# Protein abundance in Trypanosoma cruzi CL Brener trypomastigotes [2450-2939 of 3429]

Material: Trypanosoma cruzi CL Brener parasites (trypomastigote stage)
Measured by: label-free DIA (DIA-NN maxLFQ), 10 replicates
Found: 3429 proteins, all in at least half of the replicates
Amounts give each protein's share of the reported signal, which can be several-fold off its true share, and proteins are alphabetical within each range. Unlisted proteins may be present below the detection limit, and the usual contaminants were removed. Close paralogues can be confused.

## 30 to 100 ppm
Arp2/3 complex 34 kDa subunit (ARPC2)
Uncharacterized protein (Tc00.1047053411427.30)
glucose-6-phosphate dehydrogenase (NADP(+)) (Tc00.1047053436535.19)
Dynein heavy chain, putative (Tc00.1047053448567.9)
Calpain-like cysteine peptidase, putative (Tc00.1047053484311.10)
non-specific serine/threonine protein kinase (Tc00.1047053503513.10)
Transmembrane protein (Tc00.1047053503789.20)
RNA uridylyltransferase (Tc00.1047053503805.10)
C-type lectin domain-containing protein (Tc00.1047053503855.50)
Tetratricopeptide repeat protein 29 (Tc00.1047053504045.100)
CCR4-Not complex component Not N-terminal domain-containing protein (Tc00.1047053504045.5)
Elongation factor, putative (Tc00.1047053504109.150)
Uncharacterized protein (Tc00.1047053504149.70)
Actin interacting protein-like protein, putative (Tc00.1047053504151.60)
Aquaporin-like protein, putative (Tc00.1047053504159.50)
Threonyl/alanyl tRNA synthetase SAD domain-containing protein (Tc00.1047053504883.50)
Membrane-bound acid phosphatase, putative (Tc00.1047053506025.4)
HEAT repeat-containing protein 1 (Tc00.1047053506145.40)
Flagellar attachment zone protein 1 (Tc00.1047053506201.170)
Intraflagellar transport protein 140 (Tc00.1047053506215.19)
Exosome component CSL4, putative (Tc00.1047053506219.30)
Arf-GAP domain-containing protein (Tc00.1047053506241.50)
Tetratricopeptide SHNi-TPR domain-containing protein (Tc00.1047053506275.70)
MIF4G domain-containing protein (Tc00.1047053506297.40)
Nucleoporin (Tc00.1047053506301.30)
Uncharacterized protein (Tc00.1047053506401.200)
Proline dehydrogenase (Tc00.1047053506411.30)
Uncharacterized protein (Tc00.1047053506485.60)
Syntaxin 5, putative (Tc00.1047053506525.40)
Uncharacterized protein (Tc00.1047053506533.70)
Uncharacterized protein (Tc00.1047053506637.10)
Uncharacterized protein (Tc00.1047053506637.30)
Uncharacterized protein (Tc00.1047053506697.80)
V-SNARE coiled-coil homology domain-containing protein (Tc00.1047053506715.50)
Amino acid aldolase (Tc00.1047053506755.110)
Uncharacterized protein (Tc00.1047053506779.120)
MYND-type domain-containing protein (Tc00.1047053506789.310)
Poly(A) polymerase (Tc00.1047053506795.50)
Cilia- and flagella-associated protein 91 (Tc00.1047053506811.100)
Uncharacterized protein (Tc00.1047053506817.10)
Uncharacterized protein (Tc00.1047053506825.150)
Retrotransposon hot spot (RHS) protein, putative (Tc00.1047053506843.40)
Uncharacterized protein (Tc00.1047053506885.260)
Ribosomal protein L23 (Tc00.1047053506925.280)
Nodulin-like domain-containing protein (Tc00.1047053506947.10)
Uncharacterized protein (Tc00.1047053506959.74)
AP-4 complex subunit epsilon (Tc00.1047053507023.10)
DUF3456 domain-containing protein (Tc00.1047053507277.30)
Serine carboxypeptidase S28, putative (Tc00.1047053507681.200)
Coiled-coil domain-containing protein 40 (Tc00.1047053507711.60)
SET domain-containing protein (Tc00.1047053507775.20)
VWFA domain-containing protein (Tc00.1047053507807.10)
EF-hand domain-containing protein (Tc00.1047053507817.40)
Uncharacterized protein (Tc00.1047053507943.60)
Acyltransferase, putative (Tc00.1047053508153.100)
Uncharacterized protein (Tc00.1047053508153.410)
Tetratricopeptide repeat (Tc00.1047053508175.280)
Ubiquitin hydrolase, putative (Tc00.1047053508277.360)
Uncharacterized protein (Tc00.1047053508303.30)
Uncharacterized protein (Tc00.1047053508307.50)
Uncharacterized protein (Tc00.1047053508387.70)
EF-hand domain-containing protein (Tc00.1047053508479.180)
Protein translation factor SUI1 homolog, putative (Tc00.1047053508515.20)
Retrotransposon hot spot (RHS) protein, putative (Tc00.1047053508589.30)
Peroxisomal ATPase PEX1 (Tc00.1047053508693.90)
Prokaryotic-type class I peptide chain release factors domain-containing protein (Tc00.1047053508779.50)
NET1-associated nuclear protein 1 (U3 small nucleolar RNA-associated protein 17) (Tc00.1047053508817.140)
Uncharacterized protein (Tc00.1047053508823.152)
Sodium/sulphate symporter, putative (Tc00.1047053508831.60)
Uncharacterized protein (Tc00.1047053508881.50)
Glutaredoxin domain-containing protein (Tc00.1047053508981.30)
Calpain-like cysteine peptidase, putative (Tc00.1047053508999.200)
Ubiqitin hydrolase, putative (Tc00.1047053509023.120)
Eukaryotic translation initiation factor 4E, putative (Tc00.1047053509037.40)
Dynein heavy chain, putative (Tc00.1047053509103.39)
Aminoglycoside phosphotransferase domain-containing protein (Tc00.1047053509109.30)
1-acyl-sn-glycerol-3-phosphate acyltransferase, putative (Tc00.1047053509157.60)
Adenylate kinase isoenzyme 6 homolog (Tc00.1047053509171.47)
Uncharacterized protein (Tc00.1047053509179.160)
Macro domain-containing protein (Tc00.1047053509179.20)
Golgi apparatus membrane protein TVP23 homolog (Tc00.1047053509319.40)
Protein kinase, putative (Tc00.1047053509409.10)
Zn-finger protein, putative (Tc00.1047053509443.20)
Uncharacterized protein (Tc00.1047053509647.170)
nicotinate phosphoribosyltransferase (Tc00.1047053509647.180)
Uncharacterized protein (Tc00.1047053509749.30)
proline--tRNA ligase (Tc00.1047053509805.130)
Glycosomal membrane protein, putative (Tc00.1047053509877.50)
Coiled-coil domain-containing protein 39 (Tc00.1047053509893.20)
Cfap43 second beta-propeller domain-containing protein (Tc00.1047053509913.30)
Transmembrane protein (Tc00.1047053509937.210)
aspartate--tRNA ligase (Tc00.1047053509967.30)
Fibronectin type-III domain-containing protein (Tc00.1047053509979.30)
non-specific serine/threonine protein kinase (Tc00.1047053510045.30)
JAB1/MPN/MOV34 metalloenzyme domain-containing protein (Tc00.1047053510089.200)
Uncharacterized protein (Tc00.1047053510091.30)
Trans-sialidase, putative (Tc00.1047053510095.20)
EF-hand domain-containing protein (Tc00.1047053510101.380)
Transportin2-like protein (Tc00.1047053510105.220)
Membrane-bound acid phosphatase 2, putative (Tc00.1047053510105.250)
Uncharacterized protein (Tc00.1047053510323.20)
PIH1D1/2/3 CS-like domain-containing protein (Tc00.1047053510329.370)
Trans-sialidase, putative (Tc00.1047053510331.10)
Uncharacterized protein (Tc00.1047053510355.250)
Uncharacterized protein (Tc00.1047053510529.30)
glutathione-specific gamma-glutamylcyclotransferase (Tc00.1047053510533.80)
Small GTP-binding protein, putative (Tc00.1047053510647.60)
Uncharacterized protein (Tc00.1047053510655.40)
Phosphoinositide-binding protein, putative (Tc00.1047053510657.30)
CFAP410 C-terminal domain-containing protein (Tc00.1047053510663.40)
Uncharacterized protein (Tc00.1047053510683.20)
Golgi SNARE protein-like, putative (Tc00.1047053510719.290)
Biotin/lipoate protein ligase, putative (Tc00.1047053510719.60)
Ribonuclease, putative (Tc00.1047053510751.10)
Cyclophilin-like protein, putative (Tc00.1047053510761.44)
UBX domain-containing protein (Tc00.1047053510767.60)
Rhodanese domain-containing protein (Tc00.1047053510879.220)
RNA helicase (Tc00.1047053511003.30)
STOP axonemal protein (Tc00.1047053511065.10)
Optic atrophy 3 protein (OPA3) (Tc00.1047053511167.100)
Ubiquinone biosynthesis protein (Tc00.1047053511249.50)
t-SNARE coiled-coil homology domain-containing protein (Tc00.1047053511321.26)
Calpain-like cysteine peptidase, putative (Tc00.1047053511329.10)
Ubiquitin-conjugating enzyme variant Kua homologue, putative (Tc00.1047053511367.210)
Phosphatidylinositol-4-phosphate 5-kinase related (Tc00.1047053511419.80)
Uncharacterized protein (Tc00.1047053511491.20)
Intraflagellar transport (IFT) protein, putative (Tc00.1047053511507.39)
VASt domain-containing protein (Tc00.1047053511545.50)
DNA-damage inducible protein DDI1-like protein, putative (Tc00.1047053511585.40)
Exportin-1 (Tc00.1047053511725.150)
Tubulin gamma chain (Tc00.1047053511867.190)
Uncharacterized protein (Tc00.1047053511925.60)

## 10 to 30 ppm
ALP5 (ALP5)
Actin-related protein 2 (Arp2)
Actin-related protein 2/3 complex subunit (ARPC1)
Dihydroorotate dehydrogenase (fumarate) (pyr4)
Uncharacterized protein (Tc00.1047053410243.10)
Retrotransposon hot spot (RHS) protein, putative (Tc00.1047053410923.20)
Cyclic nucleotide-binding domain-containing protein (Tc00.1047053418221.20)
Dispersed gene family protein 1 (DGF-1), putative (Tc00.1047053438313.9)
Dynein regulatory complex protein 12 (Tc00.1047053440099.19)
Calpain-like cysteine peptidase, putative (Tc00.1047053445281.9)
Miltefosine transporter beta subunit (Tc00.1047053458759.14)
Protein kinase domain-containing protein (Tc00.1047053503409.10)
Glutaredoxin-like protein, putative (Tc00.1047053503425.20)
EF-hand domain-containing protein (Tc00.1047053503455.20)
UDP-GlcNAc:polypeptide N-acetylglucosaminyltransferase (Tc00.1047053503511.10)
Uncharacterized protein (Tc00.1047053503521.10)
Long-chain-fatty-acid-CoA ligase protein, putative (Tc00.1047053503559.100)
Protein kinase, putative (Tc00.1047053503575.60)
inorganic diphosphatase (Tc00.1047053503613.60)
Sperm-tail PG-rich repeat (Tc00.1047053503635.50)
mannose-6-phosphate isomerase (Tc00.1047053503677.10)
CCDC81 HU domain-containing protein (Tc00.1047053503719.30)
DNA repair protein RAD51 homolog (Tc00.1047053503801.30)
Uncharacterized protein (Tc00.1047053503835.10)
Tetratricopeptide repeat (Tc00.1047053503855.60)
Uncharacterized protein (Tc00.1047053503865.60)
Ribonuclease (Tc00.1047053503891.70)
ZC3H15/TMA46 family C-terminal domain-containing protein (Tc00.1047053503897.30)
Srp40 C-terminal domain-containing protein (Tc00.1047053503905.30)
Uncharacterized protein (Tc00.1047053503939.114)
Present in the outer mitochondrial membrane proteome 17 (Tc00.1047053503995.10)
Proteasome subunit alpha type (Tc00.1047053504069.53)
Spliceosome-associated protein, putative (Tc00.1047053504071.50)
Endonuclease/exonuclease/phosphatase, putative (Tc00.1047053504073.10)
Elongation factor 2 (Tc00.1047053504077.40)
Uncharacterized protein (Tc00.1047053504105.200)
Nucleoporin (Tc00.1047053504109.20)
DnaJ chaperone protein, putative (Tc00.1047053504131.100)
Armadillo repeat-containing protein 1 (Tc00.1047053504137.90)
Uncharacterized protein (Tc00.1047053504149.90)
Unc104-like kinesin, putative (Tc00.1047053504153.150)
Mitochondrial SSU ribosomal protein (Tc00.1047053504153.190)
Present in the outer mitochondrial membrane proteome 11 (Tc00.1047053504153.250)
Haloacid dehalogenase-like hydrolase (Tc00.1047053504159.70)
Sec1-like protein, putative (Tc00.1047053504203.20)
DNA-J protein, putative (Tc00.1047053504203.60)
Ribosomal protein L30 ferredoxin-like fold domain-containing protein (Tc00.1047053504255.10)
GPR1/FUN34/yaaH family, putative (Tc00.1047053504269.20)
Present in the outer mitochondrial membrane proteome 25 (Tc00.1047053504431.30)
Ankyrin repeat protein (Tc00.1047053504625.80)
Pan3 C-terminal knob domain-containing protein (Tc00.1047053504643.49)
Mu-adaptin 4, putative (Tc00.1047053505073.30)
Retrotransposon hot spot (RHS) protein, putative (Tc00.1047053505373.10)
Uncharacterized protein (Tc00.1047053505555.30)
Peptidyl-prolyl cis-trans isomerase (Tc00.1047053505807.10)
Alkylglycerone-phosphate synthase (Tc00.1047053505807.110)
Glutamine amidotransferase domain-containing protein (Tc00.1047053505807.130)
MATH domain-containing protein (Tc00.1047053505807.40)
Uncharacterized protein (Tc00.1047053505807.90)
Translation initiation factor eIF2B subunit gamma (Tc00.1047053506025.40)
Leucine-rich repeat protein (LRRP) (Tc00.1047053506123.60)
Transmembrane protein (Tc00.1047053506129.89)
Uncharacterized protein (Tc00.1047053506147.140)
Uncharacterized protein (Tc00.1047053506153.6)
Glycosyl hydrolase, putative (Tc00.1047053506155.120)
IFT81 calponin homology domain-containing protein (Tc00.1047053506195.190)
Deoxyhypusine synthase, putative (Tc00.1047053506195.300)
START domain-containing protein (Tc00.1047053506207.30)
Uncharacterized protein (Tc00.1047053506229.20)
Uncharacterized protein (Tc00.1047053506229.60)
C3H1-type domain-containing protein (Tc00.1047053506297.130)
Uncharacterized protein (Tc00.1047053506357.160)
Uncharacterized protein (Tc00.1047053506363.100)
ER protein Pkr1 (Tc00.1047053506363.40)
Aminoacylase, putative (Tc00.1047053506363.70)
Uncharacterized protein (Tc00.1047053506375.90)
Translation-associated element 2 (Tc00.1047053506389.70)
Uncharacterized protein (Tc00.1047053506407.100)
Ribosome production factor 2 homolog (Tc00.1047053506413.70)
RING-type domain-containing protein (Tc00.1047053506419.40)
Cytochrome c oxidase assembly factor, putative (Tc00.1047053506477.10)
protein-histidine N-methyltransferase (Tc00.1047053506511.70)
Uncharacterized protein (Tc00.1047053506529.320)
Retrotransposon hot spot (RHS) protein, putative (Tc00.1047053506537.299)
Major facilitator superfamily (MFS) profile domain-containing protein (Tc00.1047053506579.40)
Uncharacterized protein (Tc00.1047053506581.20)
Ribosomal P protein AGP2beta-1, putative (Tc00.1047053506595.104)
Uncharacterized protein (Tc00.1047053506625.120)
cAMP-specific phosphodiesterase, putative (Tc00.1047053506625.80)
AMP deaminase 2, putative (Tc00.1047053506627.10)
Kinesin-like protein (Tc00.1047053506635.120)
Uncharacterized protein (Tc00.1047053506673.30)
Intraflagellar transport protein 122 homolog (Tc00.1047053506679.160)
Ubiquitin-like domain-containing protein (Tc00.1047053506691.80)
Uncharacterized protein (Tc00.1047053506693.50)
WW domain-containing protein (Tc00.1047053506705.50)
N-acetyltransferase complex ARD1 subunit, putative (Tc00.1047053506713.40)
Potassium channel tetramerisation-type BTB domain-containing protein (Tc00.1047053506733.130)
Rhodanese domain-containing protein (Tc00.1047053506753.130)
Uncharacterized protein (Tc00.1047053506773.170)
C2HC/C3H-type domain-containing protein (Tc00.1047053506789.270)
Mitochondrial import inner membrane translocase subunit TIM50 (Tc00.1047053506795.29)
Uncharacterized protein (Tc00.1047053506797.50)
C2 domain-containing protein (Tc00.1047053506825.90)
ribose-phosphate diphosphokinase (Tc00.1047053506839.80)
non-specific serine/threonine protein kinase (Tc00.1047053506851.10)
Uncharacterized protein (Tc00.1047053506859.30)
Uncharacterized protein (Tc00.1047053506885.170)
PRORP domain-containing protein (Tc00.1047053506885.20)
Metal-binding domain-containing protein (Tc00.1047053506891.10)
TATA-binding protein interacting (TIP20) domain-containing protein (Tc00.1047053506925.330)
Uncharacterized protein (Tc00.1047053506925.360)
Heat shock protein DnaJ, putative (Tc00.1047053506925.470)
Dynein heavy chain, putative (Tc00.1047053506937.40)
U6 snRNA-associated Sm-like protein LSm5p (Tc00.1047053506943.114)
Dynein regulatory complex subunit 3 (Tc00.1047053506945.280)
Uncharacterized protein (Tc00.1047053506959.50)
Uncharacterized protein (Tc00.1047053506977.80)
Mitochondrial import inner membrane translocase subunit TIM50 (Tc00.1047053506999.120)
Syntaxin, putative (Tc00.1047053507001.70)
Integral membrane bound transporter domain-containing protein (Tc00.1047053507009.130)
LEM3 (Ligand-effect modulator 3) family / CDC50 family (Tc00.1047053507011.180)
CRAL-TRIO domain-containing protein (Tc00.1047053507011.30)
Ubiquitin hydrolase, putative (Tc00.1047053507017.120)
AAA+ ATPase domain-containing protein (Tc00.1047053507021.100)
Small GTP-binding protein Rab28, putative (Tc00.1047053507023.110)
CRAL-TRIO domain-containing protein (Tc00.1047053507023.70)
GRIP domain-containing protein (Tc00.1047053507053.130)
Uncharacterized protein (Tc00.1047053507053.140)
Cytoplasmic dynein 2 heavy chain 1 (Tc00.1047053507053.209)
UFSP1/2/DUB catalytic domain-containing protein (Tc00.1047053507053.30)
DNA polymerase (Tc00.1047053507063.100)
N-terminal region of Chorein, a TM vesicle-mediated sorter family protein (Tc00.1047053507083.109)
U3 small nucleolar RNA-associated protein 13 C-terminal domain-containing protein (Tc00.1047053507093.170)
RRM domain-containing protein (Tc00.1047053507093.63)
AAA+ ATPase domain-containing protein (Tc00.1047053507099.10)
Uncharacterized protein (Tc00.1047053507105.60)
FtsJ cell division protein, putative (Tc00.1047053507207.19)
Small GTP-binding rab protein (Tc00.1047053507277.10)
Uncharacterized protein (Tc00.1047053507389.20)
Diacylglycerol acyltransferase, putative (Tc00.1047053507467.90)
Trans-sialidase, putative (Tc00.1047053507473.30)
Uncharacterized protein (Tc00.1047053507485.110)
Uncharacterized protein (Tc00.1047053507491.100)
Transmembrane protein (Tc00.1047053507517.80)
Nucleolar protein, putative (Tc00.1047053507583.20)
Mannosyltransferase (Tc00.1047053507603.150)
Importin N-terminal domain-containing protein (Tc00.1047053507615.73)
Mitochondrial small ribosomal subunit Rsm22 (Tc00.1047053507667.20)
Uncharacterized protein (Tc00.1047053507675.10)
Nodulin-like domain-containing protein (Tc00.1047053507677.160)
RNA helicase (Tc00.1047053507681.220)
Ubiquitin-like modifier-activating enzyme ATG7 (Tc00.1047053507711.150)
Procyclic form surface glycoprotein, putative (Tc00.1047053507711.90)
Serine incorporator (Tc00.1047053507765.120)
Syntaxin, putative (Tc00.1047053507795.50)
Uncharacterized protein (Tc00.1047053507809.50)
AP-3 complex subunit delta (Tc00.1047053507811.20)
Cysteine proteinase, putative (Tc00.1047053507849.50)
Dispersed gene family protein 1 (DGF-1), putative (Tc00.1047053507911.30)
Guanine deaminase (Tc00.1047053507951.150)
Nucleosome assembly protein, putative (Tc00.1047053507963.79)
SET domain-containing protein (Tc00.1047053508153.220)
Uncharacterized protein (Tc00.1047053508153.380)
CTLH domain-containing protein (Tc00.1047053508173.54)
Uncharacterized protein (Tc00.1047053508177.70)
6-phosphofructo-2-kinase/fructose-2, 6-biphosphatase, putative (Tc00.1047053508181.20)
6-phosphofructo-2-kinase/fructose-2, 6-biphosphatase, putative (Tc00.1047053508207.230)
ApaG domain-containing protein (Tc00.1047053508211.70)
non-specific serine/threonine protein kinase (Tc00.1047053508257.230)
Peptidase C51 domain-containing protein (Tc00.1047053508267.60)
Papain-like cysteine peptidase (Tc00.1047053508277.250)
AAA+ ATPase domain-containing protein (Tc00.1047053508303.50)
Uncharacterized protein (Tc00.1047053508349.10)
Uncharacterized protein (Tc00.1047053508355.290)
SPFH domain / Band 7 family protein, putative (Tc00.1047053508397.30)
Cofilin/actin depolymerizing factor, putative (Tc00.1047053508411.10)
5'-deoxynucleotidase (Tc00.1047053508461.150)
Synaptojanin (N-terminal domain), putative (Tc00.1047053508461.60)
Pumilio/PUF RNA binding protein 8, putative (Tc00.1047053508479.120)
BRO1 domain-containing protein (Tc00.1047053508479.330)
Uncharacterized protein (Tc00.1047053508489.30)
Uncharacterized protein (Tc00.1047053508515.100)
Uncharacterized protein (Tc00.1047053508525.10)
Ubiquitin-protein ligase (Tc00.1047053508525.60)
Uncharacterized protein (Tc00.1047053508543.150)
Leishmanolysin-like peptidase (Tc00.1047053508545.40)
Uncharacterized protein (Tc00.1047053508601.100)
Leucine carboxyl methyltransferase 1 (Tc00.1047053508625.120)
Pumilio/PUF RNA binding protein 1, putative (Tc00.1047053508625.160)
non-specific serine/threonine protein kinase (Tc00.1047053508659.50)
LicD/FKTN/FKRP nucleotidyltransferase domain-containing protein (Tc00.1047053508693.160)
DNA topoisomerase 2 (Tc00.1047053508699.10)
Paraflagellar rod component (Tc00.1047053508719.80)
Ubiquitin thioesterase OTU (Tc00.1047053508723.59)
RanBD1 domain-containing protein (Tc00.1047053508727.60)
Cyclin 1, putative (Tc00.1047053508777.100)
Coatomer gamma subunit, putative (Tc00.1047053508827.139)
MIF4G domain-containing protein (Tc00.1047053508837.130)
ADP-ribosylation factor-like protein 6 (Tc00.1047053508839.60)
UDP-glucoronosyl and UDP-glucosyl transferase, putative (Tc00.1047053508857.40)
RNA-binding protein, putative (Tc00.1047053508895.60)
Uncharacterized protein (Tc00.1047053508897.40)
Kinesin-like protein (Tc00.1047053508899.140)
OSM3-like kinesin, putative (Tc00.1047053508909.10)
Kinesin, putative (Tc00.1047053508917.30)
ABC transporter domain-containing protein (Tc00.1047053508927.20)
Dihydrolipoamide dehydrogenase, putative (Tc00.1047053508933.10)
Uncharacterized protein (Tc00.1047053508973.60)
Trifunctional enzyme alpha subunit, mitochondrial-like protein (Tc00.1047053508981.39)
Uncharacterized protein (Tc00.1047053508987.9)
DnaJ chaperone protein, putative (Tc00.1047053508999.10)
Pre-mRNA-splicing factor 38 (Tc00.1047053508999.30)
Rac serine-threonine kinase, putative (Tc00.1047053509007.60)
Leucine-rich repeat protein, putative (Tc00.1047053509029.70)
Amastin, putative (Tc00.1047053509051.20)
DUF4139 domain-containing protein (Tc00.1047053509053.30)
Flagellar Member 7 (Tc00.1047053509067.60)
Uncharacterized protein (Tc00.1047053509099.80)
Las1-like (Tc00.1047053509109.110)
Cilia- and flagella-associated protein 58 central coiled coil domain-containing protein (Tc00.1047053509127.20)
Uncharacterized protein (Tc00.1047053509153.40)
RNA cytidine acetyltransferase (Tc00.1047053509177.30)
Organic solute carrier partner 1 (Tc00.1047053509177.40)
Transcription activator, putative (Tc00.1047053509213.170)
DNA polymerase (Tc00.1047053509215.10)
Heat shock protein DnaJ, putative (Tc00.1047053509233.80)
Small nuclear ribonucleoprotein component, putative (Tc00.1047053509267.50)
3-oxo-5-alpha-steroid 4-dehydrogenase, putative (Tc00.1047053509331.70)
Proteasome assembly chaperone 3 (Tc00.1047053509395.90)
SURP motif domain-containing protein (Tc00.1047053509455.60)
DNA polymerase delta subunit 2, putative (Tc00.1047053509455.70)
C-1-tetrahydrofolate synthase, cytoplasmic, putative (Tc00.1047053509509.20)
Uncharacterized protein (Tc00.1047053509577.9)
Ribonuclease II-like protein, putative (Tc00.1047053509595.50)
EF-hand domain-containing protein (Tc00.1047053509599.40)
STAS domain-containing protein (Tc00.1047053509601.110)
DNA mismatch repair protein MSH2, putative (Tc00.1047053509643.80)
REH2 DRSM domain-containing protein (Tc00.1047053509669.50)
Pru domain-containing protein (Tc00.1047053509671.180)
DUF155 domain-containing protein (Tc00.1047053509683.30)
COP9 signalosome complex subunit 12 (Tc00.1047053509715.130)
RNA-binding protein, putative (Tc00.1047053509715.23)
Uncharacterized protein (Tc00.1047053509717.30)
Centrosomal protein POC5 (Tc00.1047053509717.40)
Mitochondrial membrane-anchored protein domain-containing protein (Tc00.1047053509721.40)
RanBP2-type domain-containing protein (Tc00.1047053509733.110)
Uncharacterized protein (Tc00.1047053509733.60)
Biotin/lipoate protein ligase, putative (Tc00.1047053509749.10)
Pyridoxal phosphate homeostasis protein (Tc00.1047053509767.90)
Ran-binding protein, putative (Tc00.1047053509769.63)
Nucleoporin (Tc00.1047053509791.160)
Uncharacterized protein (Tc00.1047053509805.30)
Cilia- and flagella-associated protein 58 central coiled coil domain-containing protein (Tc00.1047053509825.20)
Uncharacterized protein (Tc00.1047053509831.33)
Uncharacterized protein (Tc00.1047053509879.20)
C2 domain-containing protein (Tc00.1047053509895.60)
Chaperone DnaJ protein, putative (Tc00.1047053509911.100)
Phosphatidyl serine synthase, putative (Tc00.1047053509937.30)
Uncharacterized protein (Tc00.1047053509967.10)
Trafficking protein particle complex subunit (Tc00.1047053509979.230)
Uncharacterized protein (Tc00.1047053509985.20)
Nodulin-like domain-containing protein (Tc00.1047053510069.20)
ATP-dependent DEAD/H RNA helicase, putative (Tc00.1047053510105.9)
Calpain cysteine peptidase, putative (Tc00.1047053510121.170)
UBX domain-containing protein (Tc00.1047053510143.40)
RNA-binding protein, putative (Tc00.1047053510149.140)
Heat shock protein 70 (HSP70), putative (Tc00.1047053510155.70)
Guanylate kinase, putative (Tc00.1047053510187.150)
Uncharacterized protein (Tc00.1047053510197.80)
Uncharacterized protein (Tc00.1047053510285.20)
Phosphatidylinositol-4-phosphate 5-kinase, putative (Tc00.1047053510289.30)
Uncharacterized protein (Tc00.1047053510301.30)
Uncharacterized protein (Tc00.1047053510301.40)
BILBO1 N-terminal domain-containing protein (Tc00.1047053510301.50)
t-SNARE coiled-coil homology domain-containing protein (Tc00.1047053510305.40)
Uncharacterized protein (Tc00.1047053510311.170)
Inosine-adenosine-guanosine-nucleoside hydrolase, putative (Tc00.1047053510315.10)
Ubiquitin hydrolase, putative (Tc00.1047053510325.10)
Uncharacterized protein (Tc00.1047053510329.10)
Serine/threonine protein kinase, putative (Tc00.1047053510329.210)
Protein kinase, putative (Tc00.1047053510421.150)
Isopentenyl-diphosphate delta-isomerase, putative (Tc00.1047053510431.10)
ABC transporter, putative (Tc00.1047053510431.150)
Uncharacterized protein (Tc00.1047053510443.40)
Protein kinase, putative (Tc00.1047053510519.40)
IQ motif and ubiquitin-like domain-containing protein (Tc00.1047053510525.50)
BTB domain-containing protein (Tc00.1047053510531.30)
HEAT repeat-containing protein 1 (Tc00.1047053510565.179)
Uncharacterized protein (Tc00.1047053510579.40)
Protein phosphatase 1, regulatory subunit, putative (Tc00.1047053510629.420)
tRNA wybutosine-synthesizing protein 4 (Tc00.1047053510659.130)
Unc104-like kinesin, putative (Tc00.1047053510687.100)
Uncharacterized protein (Tc00.1047053510733.40)
Probable eukaryotic initiation factor 4A (Tc00.1047053510741.180)
Uncharacterized protein (Tc00.1047053510747.34)
Uncharacterized protein (Tc00.1047053510755.110)
ubiquitinyl hydrolase 1 (Tc00.1047053510771.9)
Cullin 2, putative (Tc00.1047053510897.10)
Uncharacterized protein (Tc00.1047053510901.40)
Ras-related rab-4, putative (Tc00.1047053510911.30)
RNA uridylyltransferase (Tc00.1047053510939.9)
Arginase, putative (Tc00.1047053510947.40)
Actin-related protein 2/3 complex subunit 3 (Tc00.1047053510963.70)
Uncharacterized protein (Tc00.1047053510973.9)
hydroxyacylglutathione hydrolase (Tc00.1047053511003.210)
Retrotransposon hot spot (RHS) protein, putative (Tc00.1047053511011.10)
Uncharacterized protein (Tc00.1047053511039.20)
Basal body component, putative (Tc00.1047053511071.130)
Uncharacterized protein (Tc00.1047053511111.20)
Lysosomal dipeptide transporter MFSD1 (Tc00.1047053511153.110)
Cilia- and flagella-associated protein 263 (Tc00.1047053511245.230)
Uncharacterized protein (Tc00.1047053511263.20)
Abnormal spindle-like microcephaly-associated protein ASH domain-containing protein (Tc00.1047053511277.220)
Serine/threonine-protein phosphatase T (Tc00.1047053511277.630)
U2 small nuclear ribonucleoprotein 40k Da, putative (Tc00.1047053511283.190)
non-specific serine/threonine protein kinase (Tc00.1047053511283.280)
t-SNARE coiled-coil homology domain-containing protein (Tc00.1047053511287.100)
t-SNARE coiled-coil homology domain-containing protein (Tc00.1047053511287.170)
MORN repeat-containing protein 3 (Tc00.1047053511287.20)
Transmembrane protein (Tc00.1047053511303.120)
Uncharacterized protein (Tc00.1047053511303.50)
FHA domain-containing protein (Tc00.1047053511319.20)
Uncharacterized protein (Tc00.1047053511323.60)
J domain-containing protein (Tc00.1047053511337.10)
C-5 sterol desaturase, putative (Tc00.1047053511339.20)
Mitochondrial carrier protein, putative (Tc00.1047053511365.80)
Thioesterase domain-containing protein (Tc00.1047053511367.110)
RTR1-type domain-containing protein (Tc00.1047053511367.310)
Guanine nucleotide-binding protein subunit beta-like protein (Tc00.1047053511367.90)
DNA-directed RNA polymerase (Tc00.1047053511381.40)
Nonspecific lipid-transfer protein, putative (Tc00.1047053511393.10)
Formin C (Tc00.1047053511393.30)
CDP-diacylglycerol--glycerol-3-phosphate 3-phosphatidyltransferase (Tc00.1047053511395.20)
p-nitrophenylphosphatase, putative (Tc00.1047053511439.100)
Kinesin-like protein (Tc00.1047053511491.60)
Endosomal trafficking protein RME-8, putative (Tc00.1047053511511.10)
Uncharacterized protein (Tc00.1047053511517.110)
ADF-H domain-containing protein (Tc00.1047053511517.30)
Nucleoside phosphatase, putative (Tc00.1047053511571.49)
CobW/HypB/UreG nucleotide-binding domain-containing protein (Tc00.1047053511589.90)
3-oxoacyl-(Acyl-carrier protein) reductase, putative (Tc00.1047053511627.150)
Uncharacterized protein (Tc00.1047053511629.20)
Protein kinase, putative (Tc00.1047053511633.70)
Tetraspanin (Tc00.1047053511647.10)
Uncharacterized protein (Tc00.1047053511659.9)
WW domain-containing protein (Tc00.1047053511661.10)
ATP-grasp domain-containing protein (Tc00.1047053511693.50)
Aldehyde dehydrogenase, putative (Tc00.1047053511733.10)
Uncharacterized protein (Tc00.1047053511753.50)
ATP-dependent RNA helicase, putative (Tc00.1047053511755.60)
Uncharacterized protein (Tc00.1047053511801.70)
SUI1 domain-containing protein (Tc00.1047053511817.50)
Farnesyl pyrophosphate synthase, putative (Tc00.1047053511823.70)
Vacuolar iron transporter 1 (Tc00.1047053511867.80)
Trans-sialidase, putative (Tc00.1047053511891.10)
ATP-dependent RNA helicase (Tc00.1047053511911.110)
Uncharacterized protein (Tc00.1047053511911.90)